Protein composition of small mesenteric arteries from young mice [1-358 of 1076]

Small mesenteric arteries, resistance vessels that supply the intestine and help set peripheral vascular resistance, were dissected from young mice and analysed whole by label-free mass spectrometry. The study compared these vessels with cerebral arteries and examined how both change with age.

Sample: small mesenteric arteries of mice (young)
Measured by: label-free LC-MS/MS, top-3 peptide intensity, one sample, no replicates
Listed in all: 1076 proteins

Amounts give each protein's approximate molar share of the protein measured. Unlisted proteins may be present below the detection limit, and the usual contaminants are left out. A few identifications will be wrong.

| rank | symbol | accession | share (%) |
| --- | --- | --- | --- |
| 1 | Hba | P01942 | 2.8 |
| 2 | Hbb-b1 | P02088 | 2.1 |
| 3 | Myh11 | O08638 | 1.6 |
| 4 | Flna | Q8BTM8 | 1.3 |
| 5 | Alb | P07724 | 1.3 |
| 6 | Csrp1 | P97315 | 1.3 |
| 7 | Gapdh | P16858 | 1.1 |
| 8 | Actn1 | Q7TPR4 | 1.1 |
| 9 | Vcl | Q64727 | 0.9 |
| 10 | Tagln | P37804 | 0.88 |
| 11 | Vim | P20152 | 0.83 |
| 12 | Ckb | Q04447 | 0.81 |
| 13 | Tln1 | P26039 | 0.78 |
| 14 | Prelp | Q9JK53 | 0.76 |
| 15 | Acta2 | P62737 | 0.76 |
| 16 | Atp5f1b | P56480 | 0.74 |
| 17 | Actn4 | P57780 | 0.72 |
| 18 | Myl6 | Q60605 | 0.71 |
| 19 | Hspg2 | Q05793 | 0.7 |
| 20 | Fbln5 | Q9WVH9 | 0.67 |
| 21 | H2bc12 | Q8CGP1 | 0.66 |
| 22 | Col6a1 | Q04857 | 0.66 |
| 23 | H2bc9 | Q64478 | 0.66 |
| 24 | H2bc4 | Q6ZWY9 | 0.66 |
| 25 | H2bc7 | P10853 | 0.66 |
| 26 | Sorbs2 | Q3UTJ2 | 0.65 |
| 27 | Des | P31001 | 0.63 |
| 28 | Cnn1 | Q08091 | 0.59 |
| 29 | Lum | P51885 | 0.59 |
| 30 | Tf | Q921I1 | 0.56 |
| 31 | Lmna | P48678 | 0.53 |
| 32 | Col1a1 | P11087 | 0.53 |
| 33 | Cavin1 | O54724 | 0.52 |
| 34 | Anxa2 | P07356 | 0.5 |
| 35 | Ca2 | P00920 | 0.5 |
| 36 | Gpi | P06745 | 0.49 |
| 37 | Myl9 | Q9CQ19 | 0.49 |
| 38 | Bcam | Q9R069 | 0.48 |
| 39 | Tgm2 | P21981 | 0.48 |
| 40 | Ppia | P17742 | 0.46 |
| 41 | Dstn | Q9R0P5 | 0.44 |
| 42 | Pgm5 | Q8BZF8 | 0.44 |
| 43 | Atp5f1a | Q03265 | 0.44 |
| 44 | Aoc3 | O70423 | 0.43 |
| 45 | Smtn | Q921U8 | 0.42 |
| 46 | Bgn | P28653 | 0.42 |
| 47 | Dcn | P28654 | 0.41 |
| 48 | Serpinh1 | P19324 | 0.41 |
| 49 | Cfl1 | P18760 | 0.41 |
| 50 | Rps27a | P62983 | 0.4 |
| 51 | Mdh2 | P08249 | 0.38 |
| 52 | Col6a2 | Q02788 | 0.36 |
| 53 | Ywhaz | P63101 | 0.36 |
| 54 | Aspn | Q99MQ4 | 0.36 |
| 55 | H4c1 | P62806 | 0.35 |
| 56 | Nid1 | P10493 | 0.35 |
| 57 | Crip2 | Q9DCT8 | 0.34 |
| 58 | Lgals1 | P16045 | 0.34 |
| 59 | Col4a1 | P02463 | 0.34 |
| 60 | Hspa8 | P63017 | 0.34 |
| 61 | Lpp | Q8BFW7 | 0.34 |
| 62 | Pdlim1 | O70400 | 0.34 |
| 63 | Crip1 | P63254 | 0.34 |
| 64 | Eef1a1 | P10126 | 0.33 |
| 65 | Eln | P54320 | 0.33 |
| 66 | Gstm1 | P10649 | 0.33 |
| 67 | Anxa6 | P14824 | 0.33 |
| 68 | Anxa5 | P48036 | 0.33 |
| 69 | Ahsg | P29699 | 0.33 |
| 70 | Csrp2 | P97314 | 0.32 |
| 71 | Pdlim3 | O70209 | 0.32 |
| 72 | Col4a2 | P08122 | 0.32 |
| 73 | Pfn1 | P62962 | 0.32 |
| 74 | Lama5 | Q61001 | 0.3 |
| 75 | Wdr1 | O88342 | 0.3 |
| 76 | Anxa1 | P10107 | 0.3 |
| 77 | Mfge8 | P21956 | 0.3 |
| 78 | Aldh2 | P47738 | 0.29 |
| 79 | Slc25a4 | P48962 | 0.29 |
| 80 | Lamc1 | P02468 | 0.29 |
| 81 | Col18a1 | P39061 | 0.29 |
| 82 | Tpm1 | P58771 | 0.29 |
| 83 | Calm2 | P0DP27 | 0.28 |
| 84 | Calm3 | P0DP28 | 0.28 |
| 85 | Calm1 | P0DP26 | 0.28 |
| 86 | Eno1 | P17182 | 0.28 |
| 87 | Tpm2 | P58774 | 0.28 |
| 88 | Ptgis | O35074 | 0.27 |
| 89 | Palld | Q9ET54 | 0.27 |
| 90 | Cap1 | P40124 | 0.27 |
| 91 | Pdlim7 | Q3TJD7 | 0.27 |
| 92 | Dpysl3 | Q62188 | 0.27 |
| 93 | Apoa2 | P09813 | 0.26 |
| 94 | Ogn | Q62000 | 0.26 |
| 95 | Sod1 | P08228 | 0.26 |
| 96 | Prdx1 | P35700 | 0.26 |
| 97 | Pzp | Q61838 | 0.26 |
| 98 | Tpi1 | P17751 | 0.26 |
| 99 | Pkm | P52480 | 0.25 |
| 100 | Fgg | Q8VCM7 | 0.25 |
| 101 | Gstp1 | P19157 | 0.25 |
| 102 | Serpina3k | P07759 | 0.25 |
| 103 | Ywhab | Q9CQV8 | 0.25 |
| 104 | Cav1 | P49817 | 0.24 |
| 105 | Lamb2 | Q61292 | 0.24 |
| 106 | Hspa5 | P20029 | 0.24 |
| 107 | Ehd2 | Q8BH64 | 0.24 |
| 108 | Hsp90ab1 | P11499 | 0.23 |
| 109 | Lmnb2 | P21619 | 0.22 |
| 110 | Mylk | Q6PDN3 | 0.22 |
| 111 | Fbn1 | Q61554 | 0.22 |
| 112 | Fhl1 | P97447 | 0.22 |
| 113 | Lmod1 | Q8BVA4 | 0.22 |
| 114 | Mif | P34884 | 0.22 |
| 115 | Nme2 | Q01768 | 0.22 |
| 116 | Fga | E9PV24 | 0.22 |
| 117 | Rras | P10833 | 0.22 |
| 118 | Tubb5 | P99024 | 0.21 |
| 119 | Hspb1 | P14602 | 0.21 |
| 120 | Cyb5r3 | Q9DCN2 | 0.21 |
| 121 | Pdia3 | P27773 | 0.21 |
| 122 | Msn | P26041 | 0.21 |
| 123 | Prdx2 | Q61171 | 0.2 |
| 124 | Ywhae | P62259 | 0.2 |
| 125 | Arhgdia | Q99PT1 | 0.2 |
| 126 | Fermt2 | Q8CIB5 | 0.2 |
| 127 | Pdilt | Q9DAN1 | 0.2 |
| 128 | Col14a1 | Q80X19 | 0.2 |
| 129 | Loxl1 | P97873 | 0.2 |
| 130 | Hspd1 | P63038 | 0.19 |
| 131 | Sptan1 | P16546 | 0.19 |
| 132 | Fbln2 | P37889 | 0.19 |
| 133 | Etfa | Q99LC5 | 0.19 |
| 134 | Fn1 | P11276 | 0.19 |
| 135 | Parva | Q9EPC1 | 0.19 |
| 136 | Apoa1 | Q00623 | 0.18 |
| 137 | Serpinc1 | P32261 | 0.18 |
| 138 | Itgb1 | P09055 | 0.18 |
| 139 | Myo1c | Q9WTI7 | 0.18 |
| 140 | Uqcrc2 | Q9DB77 | 0.18 |
| 141 | Gsn | P13020 | 0.17 |
| 142 | Ldha | P06151 | 0.17 |
| 143 | Pgk1 | P09411 | 0.17 |
| 144 | Dbi | P31786 | 0.17 |
| 145 | Banf1 | O54962 | 0.17 |
| 146 | Pgam1 | Q9DBJ1 | 0.17 |
| 147 | Aldoa | P05064 | 0.17 |
| 148 | Tagln2 | Q9WVA4 | 0.17 |
| 149 | Agrn | A2ASQ1 | 0.16 |
| 150 | Itgb5 | O70309 | 0.16 |
| 151 | P4hb | P09103 | 0.16 |
| 152 | Cltc | Q68FD5 | 0.16 |
| 153 | Ywhaq | P68254 | 0.16 |
| 154 | Gdi2 | Q61598 | 0.16 |
| 155 | Pebp1 | P70296 | 0.16 |
| 156 | Gnai2 | P08752 | 0.16 |
| 157 | Prdx5 | P99029 | 0.16 |
| 158 | Mdh1 | P14152 | 0.16 |
| 159 | Eef2 | P58252 | 0.15 |
| 160 | Mug1 | P28665 | 0.15 |
| 161 | Col1a2 | Q01149 | 0.15 |
| 162 | Sorbs1 | Q62417 | 0.15 |
| 163 | Mcam | Q8R2Y2 | 0.15 |
| 164 | Gstm2 | P15626 | 0.15 |
| 165 | Aco2 | Q99KI0 | 0.15 |
| 166 | Ppp1r12a | Q9DBR7 | 0.15 |
| 167 | Coro1c | Q9WUM4 | 0.15 |
| 168 | Hpx | Q91X72 | 0.15 |
| 169 | Sh3bgrl | Q9JJU8 | 0.14 |
| 170 | Dpysl2 | O08553 | 0.14 |
| 171 | Ppp1r14a | Q91VC7 | 0.14 |
| 172 | Idh2 | P54071 | 0.14 |
| 173 | Got2 | P05202 | 0.14 |
| 174 | Acat1 | Q8QZT1 | 0.14 |
| 175 | Idh3a | Q9D6R2 | 0.14 |
| 176 | Atp1a1 | Q8VDN2 | 0.14 |
| 177 | Ppp2r1a | Q76MZ3 | 0.14 |
| 178 | Slc25a11 | Q9CR62 | 0.14 |
| 179 | S100a11 | P50543 | 0.14 |
| 180 | Vdac3 | Q60931 | 0.14 |
| 181 | Sptbn1 | Q62261 | 0.13 |
| 182 | Tns2 | Q8CGB6 | 0.13 |
| 183 | Hnrnpa2b1 | O88569 | 0.13 |
| 184 | Cox6b1 | P56391 | 0.13 |
| 185 | Lox | P28301 | 0.13 |
| 186 | Akr1b1 | P45376 | 0.13 |
| 187 | Dync1h1 | Q9JHU4 | 0.13 |
| 188 | Col5a2 | Q3U962 | 0.13 |
| 189 | Efemp1 | Q8BPB5 | 0.13 |
| 190 | Arpc4 | P59999 | 0.13 |
| 191 | Myh9 | Q8VDD5 | 0.13 |
| 192 | Fgb | Q8K0E8 | 0.13 |
| 193 | Pygb | Q8CI94 | 0.12 |
| 194 | Kpnb1 | P70168 | 0.12 |
| 195 | Canx | P35564 | 0.12 |
| 196 | Rsu1 | Q01730 | 0.12 |
| 197 | Ywhag | P61982 | 0.12 |
| 198 | Gnb1 | P62874 | 0.12 |
| 199 | H1-4 | P43274 | 0.12 |
| 200 | Tinagl1 | Q99JR5 | 0.12 |
| 201 | Ano10 | Q8BH79 | 0.12 |
| 202 | Gc | P21614 | 0.12 |
| 203 | Naca | P70670 | 0.11 |
| 204 | Niban1 | Q3UW53 | 0.11 |
| 205 | Pcbp1 | P60335 | 0.11 |
| 206 | Cnn2 | Q08093 | 0.11 |
| 207 | Esyt1 | Q3U7R1 | 0.11 |
| 208 | Sfxn3 | Q91V61 | 0.11 |
| 209 | Hadha | Q8BMS1 | 0.11 |
| 210 | Ighm | P01872 | 0.11 |
| 211 | Pgd | Q9DCD0 | 0.11 |
| 212 | Serpinb6 | Q60854 | 0.11 |
| 213 | Tkt | P40142 | 0.11 |
| 214 | C3 | P01027 | 0.11 |
| 215 | Fmo2 | Q8K2I3 | 0.11 |
| 216 | Slmap | Q3URD3 | 0.11 |
| 217 | Hmgb1 | P63158 | 0.11 |
| 218 | Fh | P97807 | 0.11 |
| 219 | Cand1 | Q6ZQ38 | 0.1 |
| 220 | Rpn2 | Q9DBG6 | 0.1 |
| 221 | Susd2 | Q9DBX3 | 0.1 |
| 222 | Aldh1a1 | P24549 | 0.1 |
| 223 | Actr3 | Q99JY9 | 0.1 |
| 224 | Cs | Q9CZU6 | 0.1 |
| 225 | Ak1 | Q9R0Y5 | 0.1 |
| 226 | Itga1 | Q3V3R4 | 0.1 |
| 227 | Slc25a3 | Q8VEM8 | 0.1 |
| 228 | Serpina1e | Q00898 | 0.1 |
| 229 | Cavin2 | Q63918 | 0.099 |
| 230 | Rnh1 | Q91VI7 | 0.098 |
| 231 | Oat | P29758 | 0.097 |
| 232 | Park7 | Q99LX0 | 0.096 |
| 233 | Synpo2 | Q91YE8 | 0.095 |
| 234 | Ywhah | P68510 | 0.095 |
| 235 | Ogdh | Q60597 | 0.095 |
| 236 | Ldhb | P16125 | 0.095 |
| 237 | H1-0 | P10922 | 0.095 |
| 238 | Hk1 | P17710 | 0.094 |
| 239 | Iqgap1 | Q9JKF1 | 0.094 |
| 240 | Hsp90aa1 | P07901 | 0.093 |
| 241 | Glud1 | P26443 | 0.093 |
| 242 | Dlat | Q8BMF4 | 0.092 |
| 243 | Entpd2 | O55026 | 0.092 |
| 244 | Gpx1 | P11352 | 0.092 |
| 245 | Ca1 | P13634 | 0.092 |
| 246 | Anxa3 | O35639 | 0.092 |
| 247 | Ttr | P07309 | 0.091 |
| 248 | Anxa4 | P97429 | 0.091 |
| 249 | Vdac2 | Q60930 | 0.091 |
| 250 | Pecam1 | Q08481 | 0.091 |
| 251 | Zyx | Q62523 | 0.091 |
| 252 | Tcp1 | P11983 | 0.09 |
| 253 | Cdh13 | Q9WTR5 | 0.09 |
| 254 | Vat1 | Q62465 | 0.089 |
| 255 | Actr2 | P61161 | 0.089 |
| 256 | Septin2 | P42208 | 0.089 |
| 257 | Ehd1 | Q9WVK4 | 0.089 |
| 258 | Vcp | Q01853 | 0.088 |
| 259 | Tgfb1i1 | Q62219 | 0.088 |
| 260 | Capza2 | P47754 | 0.088 |
| 261 | Ldb3 | Q9JKS4 | 0.088 |
| 262 | Acadl | P51174 | 0.087 |
| 263 | Sncg | Q9Z0F7 | 0.087 |
| 264 | Txn | P10639 | 0.086 |
| 265 | Ran | P62827 | 0.086 |
| 266 | Rpn1 | Q91YQ5 | 0.086 |
| 267 | Clic1 | Q9Z1Q5 | 0.085 |
| 268 | Ola1 | Q9CZ30 | 0.085 |
| 269 | Pdia6 | Q922R8 | 0.085 |
| 270 | Mapre1 | Q61166 | 0.085 |
| 271 | Lama4 | P97927 | 0.085 |
| 272 | Anxa11 | P97384 | 0.085 |
| 273 | Slc25a5 | P51881 | 0.085 |
| 274 | Psap | Q61207 | 0.084 |
| 275 | Hspa9 | P38647 | 0.083 |
| 276 | Ltbp4 | Q8K4G1 | 0.083 |
| 277 | Emilin1 | Q99K41 | 0.083 |
| 278 | Rab11b | P46638 | 0.083 |
| 279 | Vdac1 | Q60932 | 0.083 |
| 280 | Postn | Q62009 | 0.083 |
| 281 | Tpt1 | P63028 | 0.083 |
| 282 | Hadh | Q61425 | 0.082 |
| 283 | Septin7 | O55131 | 0.081 |
| 284 | Arpc2 | Q9CVB6 | 0.081 |
| 285 | Ckap4 | Q8BMK4 | 0.081 |
| 286 | Cd34 | Q64314 | 0.081 |
| 287 | Map4 | P27546 | 0.081 |
| 288 | Acadm | P45952 | 0.08 |
| 289 | Hnrnpk | P61979 | 0.08 |
| 290 | Prkcsh | O08795 | 0.08 |
| 291 | Dusp3 | Q9D7X3 | 0.08 |
| 292 | Anpep | P97449 | 0.08 |
| 293 | Etfb | Q9DCW4 | 0.08 |
| 294 | Col12a1 | Q60847 | 0.08 |
| 295 | Tgfbi | P82198 | 0.079 |
| 296 | Dctn2 | Q99KJ8 | 0.078 |
| 297 | Immt | Q8CAQ8 | 0.078 |
| 298 | Clic4 | Q9QYB1 | 0.078 |
| 299 | Ncl | P09405 | 0.078 |
| 300 | Plec | Q9QXS1 | 0.078 |
| 301 | Eci1 | P42125 | 0.076 |
| 302 | Serpina1b | P22599 | 0.076 |
| 303 | Tpr | F6ZDS4 | 0.075 |
| 304 | Tppp3 | Q9CRB6 | 0.075 |
| 305 | Cct8 | P42932 | 0.075 |
| 306 | Col4a3 | Q9QZS0 | 0.074 |
| 307 | Pdhb | Q9D051 | 0.074 |
| 308 | Uba1 | Q02053 | 0.073 |
| 309 | Maoa | Q64133 | 0.073 |
| 310 | Macf1 | Q9QXZ0 | 0.072 |
| 311 | Hsd17b10 | O08756 | 0.072 |
| 312 | Tpm4 | Q6IRU2 | 0.072 |
| 313 | Copb2 | O55029 | 0.072 |
| 314 | Rab5c | P35278 | 0.072 |
| 315 | Rpl12 | P35979 | 0.071 |
| 316 | Kank2 | Q8BX02 | 0.071 |
| 317 | Dpep1 | P31428 | 0.071 |
| 318 | Atp5po | Q9DB20 | 0.071 |
| 319 | Prdx6 | O08709 | 0.071 |
| 320 | Pls3 | Q99K51 | 0.07 |
| 321 | Spr | Q64105 | 0.07 |
| 322 | Ilk | O55222 | 0.07 |
| 323 | Rdx | P26043 | 0.07 |
| 324 | Uqcrc1 | Q9CZ13 | 0.069 |
| 325 | Atp5pd | Q9DCX2 | 0.069 |
| 326 | Cav2 | Q9WVC3 | 0.068 |
| 327 | Ddah2 | Q99LD8 | 0.068 |
| 328 | Stip1 | Q60864 | 0.067 |
| 329 | Ppp1r12b | Q8BG95 | 0.067 |
| 330 | Atp5mg | Q9CPQ8 | 0.066 |
| 331 | Pfkp | Q9WUA3 | 0.065 |
| 332 | Lasp1 | Q61792 | 0.065 |
| 333 | Eif5a | P63242 | 0.064 |
| 334 | Hsp90b1 | P08113 | 0.064 |
| 335 | Arpc1b | Q9WV32 | 0.064 |
| 336 | Atp5f1d | Q9D3D9 | 0.064 |
| 337 | Ehd4 | Q9EQP2 | 0.063 |
| 338 | Anxa7 | Q07076 | 0.063 |
| 339 | Cdc42 | P60766 | 0.063 |
| 340 | Cct7 | P80313 | 0.063 |
| 341 | Pygm | Q9WUB3 | 0.063 |
| 342 | Arf1 | P84078 | 0.063 |
| 343 | Arf3 | P61205 | 0.063 |
| 344 | Dmd | P11531 | 0.062 |
| 345 | Arhgap1 | Q5FWK3 | 0.062 |
| 346 | Rab5b | P61021 | 0.062 |
| 347 | Atl3 | Q91YH5 | 0.062 |
| 348 | Rtn4 | Q99P72 | 0.061 |
| 349 | Tmem43 | Q9DBS1 | 0.061 |
| 350 | Entpd1 | P55772 | 0.061 |
| 351 | Capn2 | O08529 | 0.061 |
| 352 | Atp2a2 | O55143 | 0.061 |
| 353 | Mtco2 | P00405 | 0.06 |
| 354 | Ddx39b | Q9Z1N5 | 0.06 |
| 355 | Uchl1 | Q9R0P9 | 0.06 |
| 356 | Slc4a1 | P04919 | 0.06 |
| 357 | Ube2n | P61089 | 0.06 |
| 358 | Vwf | Q8CIZ8 | 0.059 |

Contractile smooth muscle proteins such as myosin-11, calponin-1, desmin, smoothelin and smooth muscle actin are among the most abundant. Small leucine-rich proteoglycans (prolargin, lumican, decorin, biglycan) and collagens I and VI point to the adventitial matrix surrounding these arteries. Hemoglobin subunits lead the list, so residual blood contributes substantially to the sample.